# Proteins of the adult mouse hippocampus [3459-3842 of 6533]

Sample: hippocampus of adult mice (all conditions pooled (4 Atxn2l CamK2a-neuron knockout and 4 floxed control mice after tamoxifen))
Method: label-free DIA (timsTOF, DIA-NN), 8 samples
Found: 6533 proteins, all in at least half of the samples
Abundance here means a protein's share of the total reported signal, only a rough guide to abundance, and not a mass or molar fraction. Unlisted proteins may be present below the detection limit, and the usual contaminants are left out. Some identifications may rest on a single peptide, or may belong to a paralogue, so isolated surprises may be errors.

3459. MPC1 [24 ppm]
3460. WDR11 [24 ppm]
3461. NID2 [24 ppm]
3462. PALD1 [24 ppm]
3463. NBAS [24 ppm]
3464. GAR1 [24 ppm]
3465. F8A3 [24 ppm]
3466. THOC3 [24 ppm]
3467. SNTB2 [24 ppm]
3468. NID1 [24 ppm]
3469. HSDL1 [24 ppm]
3470. POLDIP2 [24 ppm]
3471. LRRC8D [24 ppm]
3472. ANXA4 [24 ppm]
3473. PKIA [24 ppm]
3474. LCLAT1 [24 ppm]
3475. RNF7 [24 ppm]
3476. NCOA2 [24 ppm]
3477. SUPT6H [24 ppm]
3478. SNX32 [24 ppm]
3479. TBC1D15 [24 ppm]
3480. SMCR8 [24 ppm]
3481. UMPS [24 ppm]
3482. ULK3 [24 ppm]
3483. NSMF [24 ppm]
3484. GATB [24 ppm]
3485. SCN8A [24 ppm]
3486. PALM [24 ppm]
3487. WDR45B [24 ppm]
3488. TPH2 [24 ppm]
3489. GPT [24 ppm]
3490. PTPRE [24 ppm]
3491. CPEB4 [24 ppm]
3492. TENM1 [24 ppm]
3493. PANK1 [24 ppm]
3494. SEC14L1 [24 ppm]
3495. ZHX1 [24 ppm]
3496. LRFN2 [24 ppm]
3497. RBM12 [24 ppm]
3498. SRPK1 [24 ppm]
3499. SPRED1 [24 ppm]
3500. AIF1L [24 ppm]
3501. PTPMT1 [24 ppm]
3502. IGF1R [24 ppm]
3503. GCC2 [24 ppm]
3504. SHF [24 ppm]
3505. LYN [24 ppm]
3506. PBDC1 [24 ppm]
3507. MEA1 [24 ppm]
3508. LRRC8C [24 ppm]
3509. ALDH1A2 [24 ppm]
3510. PTGR3 [24 ppm]
3511. KCNH7 [24 ppm]
3512. UBLCP1 [24 ppm]
3513. ZC3H7B [24 ppm]
3514. PALMD [24 ppm]
3515. AKAP9 [24 ppm]
3516. SLITRK1 [24 ppm]
3517. PTP4A1 [23 ppm]
3518. SYNPR [23 ppm]
3519. JMY [23 ppm]
3520. BNIP3 [23 ppm]
3521. GPX1 [23 ppm]
3522. ARAF [23 ppm]
3523. RRAGC [23 ppm]
3524. TEX2 [23 ppm]
3525. SEPTIN10 [23 ppm]
3526. NOS1AP [23 ppm]
3527. GOLGA2 [23 ppm]
3528. CCDC85C [23 ppm]
3529. TBCD [23 ppm]
3530. GRIA4 [23 ppm]
3531. RASSF2 [23 ppm]
3532. DDX50 [23 ppm]
3533. ATP6AP1 [23 ppm]
3534. SMPD3 [23 ppm]
3535. LYAR [23 ppm]
3536. MCTP1 [23 ppm]
3537. PCNA [23 ppm]
3538. CAMLG [23 ppm]
3539. MBLAC2 [23 ppm]
3540. NEK9 [23 ppm]
3541. CLPP [23 ppm]
3542. EIF2B2 [23 ppm]
3543. C9orf72 [23 ppm]
3544. SLC4A8 [23 ppm]
3545. PDPK1 [23 ppm]
3546. ABCB1 [23 ppm]
3547. RAB11FIP5 [23 ppm]
3548. PDE10A [23 ppm]
3549. TOMM6 [23 ppm]
3550. ENPP2 [23 ppm]
3551. PPAT [23 ppm]
3552. HEATR5B [23 ppm]
3553. C11orf96 [23 ppm]
3554. DNAJB5 [23 ppm]
3555. UBE2G1 [23 ppm]
3556. POLR2L [23 ppm]
3557. ANKRD34A [23 ppm]
3558. UFL1 [23 ppm]
3559. GIPC2 [23 ppm]
3560. GIT2 [23 ppm]
3561. ZW10 [23 ppm]
3562. SHTN1 [23 ppm]
3563. BGN [23 ppm]
3564. CSPG4 [23 ppm]
3565. JUP [23 ppm]
3566. PIGS [23 ppm]
3567. IRF2BPL [23 ppm]
3568. MFAP1 [23 ppm]
3569. TRIM67 [23 ppm]
3570. HADH [23 ppm]
3571. TUBA8 [23 ppm]
3572. BAX [23 ppm]
3573. PNPO [23 ppm]
3574. NUP133 [23 ppm]
3575. RANBP2 [23 ppm]
3576. GRM4 [23 ppm]
3577. MICALL1 [23 ppm]
3578. KIAA1549 (KIAA1549) from Nothobranchius korthausae [23 ppm]
3579. SARAF [23 ppm]
3580. MTMR12 [23 ppm]
3581. ELP3 [23 ppm]
3582. SLC4A5 [23 ppm]
3583. KIT [23 ppm]
3584. TNS1 [23 ppm]
3585. TNRC6B [23 ppm]
3586. LEMD3 [23 ppm]
3587. ANAPC4 [23 ppm]
3588. CAB39L [23 ppm]
3589. RBBP6 [23 ppm]
3590. UBXN7 [23 ppm]
3591. SPHKAP [22 ppm]
3592. TIMM8B [22 ppm]
3593. PPP1R12B [22 ppm]
3594. ADCY1 [22 ppm]
3595. RAB33A [22 ppm]
3596. FMOD [22 ppm]
3597. NOSIP [22 ppm]
3598. VPS8 [22 ppm]
3599. TBCC [22 ppm]
3600. STRADA [22 ppm]
3601. INF2 [22 ppm]
3602. ABHD17A [22 ppm]
3603. PDE4A [22 ppm]
3604. CMBL [22 ppm]
3605. SAP30L [22 ppm]
3606. UBP1 [22 ppm]
3607. UTP23 [22 ppm]
3608. SLC25A44 [22 ppm]
3609. CCDC91 [22 ppm]
3610. RCAN2 [22 ppm]
3611. IGSF21 [22 ppm]
3612. MAZ [22 ppm]
3613. PGS1 [22 ppm]
3614. PANK2 [22 ppm]
3615. CP [22 ppm]
3616. ANXA1 [22 ppm]
3617. LRRC40 [22 ppm]
3618. FLRT3 [22 ppm]
3619. MAP3K10 [22 ppm]
3620. MRPL2 [22 ppm]
3621. EDF1 [22 ppm]
3622. HEXA [22 ppm]
3623. WRNIP1 [22 ppm]
3624. RIMOC1 [22 ppm]
3625. CIAO2B [22 ppm]
3626. HACE1 [22 ppm]
3627. RAPGEF1 [22 ppm]
3628. PALS1 [22 ppm]
3629. RBSN [22 ppm]
3630. Tmem167a (Protein kish) from Cricetulus griseus [22 ppm]
3631. GFRA1 [22 ppm]
3632. MAIP1 [22 ppm]
3633. ATP6AP2 [22 ppm]
3634. MAP2K5 [22 ppm]
3635. LZIC [22 ppm]
3636. TRA2A [22 ppm]
3637. Fam110b (Protein FAM110B) from Sylvia atricapilla [22 ppm]
3638. SARM1 [22 ppm]
3639. NAPEPLD [22 ppm]
3640. GNPDA2 [22 ppm]
3641. SASH1 [22 ppm]
3642. GRID1 [22 ppm]
3643. IPO11 [22 ppm]
3644. CSNK1E [22 ppm]
3645. ZC3H14 [22 ppm]
3646. ZNF22 [22 ppm]
3647. CHN2 [22 ppm]
3648. CLPX [22 ppm]
3649. TP53BP1 [22 ppm]
3650. AGO1 [22 ppm]
3651. CHN1 [22 ppm]
3652. L2HGDH [22 ppm]
3653. LMTK3 [22 ppm]
3654. SNRPA1 [22 ppm]
3655. ACTBL2 [22 ppm]
3656. BLTP2 [22 ppm]
3657. MED1 [22 ppm]
3658. VLDLR [22 ppm]
3659. PLS1 [22 ppm]
3660. MAP2K7 [21 ppm]
3661. TBL1XR1 [21 ppm]
3662. SERPINE2 [21 ppm]
3663. CNTN4 [21 ppm]
3664. DDX39A [21 ppm]
3665. DCC [21 ppm]
3666. PPP2R2B [21 ppm]
3667. TMEM87A [21 ppm]
3668. MYL9 [21 ppm]
3669. SMPD1 [21 ppm]
3670. RABIF [21 ppm]
3671. TRAPPC11 [21 ppm]
3672. CSMD3 [21 ppm]
3673. TMUB1 [21 ppm]
3674. GULP1 [21 ppm]
3675. ADPRS [21 ppm]
3676. FUBP3 [21 ppm]
3677. ICMT [21 ppm]
3678. PPP3CC [21 ppm]
3679. SLU7 [21 ppm]
3680. LEO1 [21 ppm]
3681. DCAF11 [21 ppm]
3682. CPOX [21 ppm]
3683. TBR1 [21 ppm]
3684. KIF3C [21 ppm]
3685. DOCK1 [21 ppm]
3686. YES1 [21 ppm]
3687. GRIK2 [21 ppm]
3688. HDGFL2 [21 ppm]
3689. ZMAT4 [21 ppm]
3690. STARD7 [21 ppm]
3691. MDGA2 [21 ppm]
3692. TTYH3 [21 ppm]
3693. PLEKHA1 [21 ppm]
3694. TBK1 [21 ppm]
3695. RPL22L1 [21 ppm]
3696. ABCA1 [21 ppm]
3697. SLITRK3 [21 ppm]
3698. ARRB2 [21 ppm]
3699. CPNE3 [21 ppm]
3700. MAP6D1 [21 ppm]
3701. GID4 [21 ppm]
3702. KLHDC2 [21 ppm]
3703. GPT2 [21 ppm]
3704. STAG1 [21 ppm]
3705. CBLB [21 ppm]
3706. RSRC2 [21 ppm]
3707. CLCN6 [21 ppm]
3708. EPS8 [21 ppm]
3709. MAPK8 [21 ppm]
3710. SMIM20 [21 ppm]
3711. ELAVL4 [21 ppm]
3712. NELFB [21 ppm]
3713. SDK2 [21 ppm]
3714. INTS3 [21 ppm]
3715. DMAP1 [21 ppm]
3716. ATG12 [21 ppm]
3717. TAOK3 [21 ppm]
3718. RHOC [21 ppm]
3719. GOLGA5 [21 ppm]
3720. R3HDM2 [21 ppm]
3721. ATXN3 [21 ppm]
3722. MAST1 [20 ppm]
3723. TRAPPC1 [20 ppm]
3724. Unc119b (U119B protein) from Oxylabes madagascariensis [20 ppm]
3725. GTDC1 [20 ppm]
3726. NFIB [20 ppm]
3727. RASA2 [20 ppm]
3728. STAU2 [20 ppm]
3729. SNX9 [20 ppm]
3730. SWAP70 [20 ppm]
3731. CTIF [20 ppm]
3732. RAB9A [20 ppm]
3733. HDAC5 [20 ppm]
3734. TATDN1 [20 ppm]
3735. RFK [20 ppm]
3736. CZIB [20 ppm]
3737. ANAPC7 [20 ppm]
3738. KCTD2 [20 ppm]
3739. C1QTNF4 [20 ppm]
3740. CHD5 [20 ppm]
3741. SEPHS1 [20 ppm]
3742. OSTC [20 ppm]
3743. SPRYD3 [20 ppm]
3744. TXLNA [20 ppm]
3745. WDR59 [20 ppm]
3746. LARP7 [20 ppm]
3747. NDUFAF6 [20 ppm]
3748. CTBP2 [20 ppm]
3749. PDE6D [20 ppm]
3750. EGLN1 [20 ppm]
3751. RNMT [20 ppm]
3752. OXNAD1 [20 ppm]
3753. SMAD1 [20 ppm]
3754. UBE2H [20 ppm]
3755. XPR1 [20 ppm]
3756. GTF3C4 [20 ppm]
3757. FRY [20 ppm]
3758. SEC14L3 [20 ppm]
3759. DCN [20 ppm]
3760. LSM14A [20 ppm]
3761. ZBTB20 [20 ppm]
3762. MZT1 [20 ppm]
3763. DAB1 [20 ppm]
3764. PHKA2 [20 ppm]
3765. PRKG1 [20 ppm]
3766. TRAPPC4 [20 ppm]
3767. FLNC [20 ppm]
3768. LRP1B [20 ppm]
3769. PAPSS2 [20 ppm]
3770. DOCK11 [20 ppm]
3771. FBLL1 [20 ppm]
3772. BICD1 [20 ppm]
3773. GBF1 [20 ppm]
3774. EVI5 [20 ppm]
3775. CNTN3 [20 ppm]
3776. LRSAM1 [20 ppm]
3777. KCNQ3 [20 ppm]
3778. NUP153 [20 ppm]
3779. PPP1R10 [20 ppm]
3780. TEX10 [20 ppm]
3781. ALDH3A2 [20 ppm]
3782. DYNC2LI1 [20 ppm]
3783. COMMD4 [20 ppm]
3784. POLR2G [20 ppm]
3785. UBR2 [20 ppm]
3786. GGPS1 [20 ppm]
3787. VCAM1 [20 ppm]
3788. TSC22D2 [20 ppm]
3789. TSC1 [20 ppm]
3790. ZNF365 [20 ppm]
3791. SLIT1 [20 ppm]
3792. PANX2 [20 ppm]
3793. STK11 [20 ppm]
3794. SDF2 [20 ppm]
3795. PPIL3 [20 ppm]
3796. STAM2 [19 ppm]
3797. PPIP5K2 [19 ppm]
3798. EXOSC9 [19 ppm]
3799. SCN3A [19 ppm]
3800. PGM5 [19 ppm]
3801. NFAT5 [19 ppm]
3802. JPH3 [19 ppm]
3803. SOWAHA [19 ppm]
3804. EDC4 [19 ppm]
3805. MAP7 [19 ppm]
3806. SELENBP1 [19 ppm]
3807. NTNG2 [19 ppm]
3808. ABCA2 [19 ppm]
3809. TOM1L1 [19 ppm]
3810. LEMD2 [19 ppm]
3811. MRPL13 [19 ppm]
3812. OSBPL11 [19 ppm]
3813. RNF34 [19 ppm]
3814. HAPLN4 [19 ppm]
3815. ISOC1 [19 ppm]
3816. DMAC2 [19 ppm]
3817. PEX11B [19 ppm]
3818. CRACDL [19 ppm]
3819. ARPC1B [19 ppm]
3820. SLAIN1 [19 ppm]
3821. ELP2 [19 ppm]
3822. HKDC1 [19 ppm]
3823. EFNB2 [19 ppm]
3824. DPP9 [19 ppm]
3825. LIMK1 [19 ppm]
3826. UBE4A [19 ppm]
3827. INTS1 [19 ppm]
3828. CDKN2AIP [19 ppm]
3829. EFNB1 [19 ppm]
3830. AP3B1 [19 ppm]
3831. PIK3CA [19 ppm]
3832. STK32C [19 ppm]
3833. DUSP19 [19 ppm]
3834. HCLS1 [19 ppm]
3835. COX6A1 [19 ppm]
3836. NUP85 [19 ppm]
3837. LRP8 [19 ppm]
3838. TBC1D5 [19 ppm]
3839. CLIC5 [19 ppm]
3840. FCSK [19 ppm]
3841. ARSB [19 ppm]
3842. TAX1BP1 [19 ppm]